Tyms, Thymidylate synthase, Rattus norvegicus

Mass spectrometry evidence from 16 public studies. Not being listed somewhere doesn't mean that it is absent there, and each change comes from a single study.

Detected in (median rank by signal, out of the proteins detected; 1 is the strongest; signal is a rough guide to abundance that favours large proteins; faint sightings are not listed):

- C6 cells	rank 420 of 1300 (1 study)
- thymus	rank 910 of 3800 (1 study)
- ovary	rank 920 of 2400 (1 study)
- heart primordium	rank 1800 of 7200 (1 study)
- primitive heart tube	rank 1900 of 7100 (1 study)
- PC12 cells	rank 1500 of 3600 (3 studies, 1000 to 1900)
- INS-1 cells	rank 2000 of 5000 (1 study)
- astrocytes	rank 1900 of 3700 (1 study)
- spleen	rank 1600 of 2600 (1 study)
- cultured neuronal cells	rank 2600 of 6300 (1 study)
- cardiomyocytes	rank 2700 of 4000 (1 study)
- INS-1E cells	rank 5700 of 10000 (1 study)

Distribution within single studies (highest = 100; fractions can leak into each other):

- fractions of INS-1E cells: cytoplasm 100, whole 33

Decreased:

- thapsigargin 200 nM (16 h) vs untreated — rat INS-1E insulinoma cells — 1.9x (n=2)
- thapsigargin 200 nM (24 h) vs untreated — rat INS-1E insulinoma cells — 2x (n=2)
- ATG5 knockout vs wild type — rat PC12 cells (total cell lysate) — 1.6x (n=3)
- Torin1 vs untreated, Fam134a/b/c triple knockout — rat RCS chondrosarcoma cells — 1.6x (n=4)
- Torin1 vs untreated, Tex264 knockout — rat RCS chondrosarcoma cells — 1.8x (n=4)

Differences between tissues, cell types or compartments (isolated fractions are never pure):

- defect callus with scaffold vs contralateral bone, diabetic rats, 21 days — femoral bone tissue of rats — 2.3x lower (n=4)
- cytoplasm vs total lysate — Rattus norvegicus INS-1E cells — 2.3x higher (n=3)